## klhdc4 (Kelch domain-containing 4), Danio rerio

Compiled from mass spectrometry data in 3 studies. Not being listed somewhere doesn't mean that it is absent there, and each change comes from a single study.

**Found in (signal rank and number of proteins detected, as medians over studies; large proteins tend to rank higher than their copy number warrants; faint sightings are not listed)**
embryo; #1800 of 3800 (1 study)
PAC2 cells; #2500 of 6400 (1 study)
larval trunk; #4300 of 6800 (1 study)